Putative transport protein YbjL (ybjL) in Escherichia coli

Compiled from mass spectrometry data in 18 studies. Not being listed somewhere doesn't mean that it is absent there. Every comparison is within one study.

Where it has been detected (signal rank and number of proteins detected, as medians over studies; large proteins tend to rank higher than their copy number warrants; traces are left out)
- biofilm [#1400 of 2400 (1 study)]
- cultured cells [#1500 of 2400 (10 studies, middle half 1400 to 1500)]

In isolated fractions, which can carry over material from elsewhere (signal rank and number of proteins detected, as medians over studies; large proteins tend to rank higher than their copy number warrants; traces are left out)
- cultured cells, membrane vesicles, gradient fraction 4 [#260 of 2000 (1 study)]
- cultured cells, membrane vesicles, gradient fraction 3 [#260 of 1600 (1 study)]
- cultured cells, membrane vesicles, gradient fraction 5 [#330 of 2000 (1 study)]
- cultured cells, protein aggregates [#380 of 2400 (1 study)]
- cultured cells, membrane vesicles, gradient fraction 6 [#370 of 2000 (1 study)]
- cultured cells, membranes [#390 of 1600 (2 studies, 330 to 450)]
- cultured cells, membrane vesicles, gradient fraction 7 [#460 of 2000 (1 study)]
- cultured cells, membrane vesicles, gradient fraction 11 [#560 of 1900 (1 study)]
- cultured cells, membrane vesicles, gradient fraction 8 [#580 of 2000 (1 study)]

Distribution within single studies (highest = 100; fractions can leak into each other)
- fractions of cultured cells: membrane vesicles, gradient fraction 4 100, membrane vesicles, gradient fraction 3 87, membrane vesicles, gradient fraction 5 75, membrane vesicles, gradient fraction 6 62, down to membrane vesicles 29

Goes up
- Escherichia coli K-12 MG1655 cells grown in MOPS glucose minimal medium | aerobic vs anaerobic growth, wild type | 3.8× (n=3)
- Escherichia coli K-12 MG1655 cultures | 5x rnpA49 amplification vs rnpA49 parent, both at 40 C | 1.6× (n=2)

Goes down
- Escherichia coli ATCC 25922 grown to early stationary phase in Mueller-Hinton broth | nitroxoline-resistant mutant M1 vs wild type | 1.8× (n=4)
- soluble fraction of E. coli delta metC cells grown in minimal medium to stationary phase | Resc4 expression vs natural metC expression | quantified only in metC soluble (n=3)

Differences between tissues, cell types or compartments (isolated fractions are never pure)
- Escherichia coli K-12 MG1655 cells grown in LB to early stationary phase | Tris/Triton X-100-soluble fraction vs Tris-soluble fraction | quantified only in Triton-soluble (n=3)
- Escherichia coli K-12 MG1655 cells grown in LB to early stationary phase | Tris/SDS-soluble fraction vs Tris-soluble fraction | quantified only in SDS-soluble (n=3)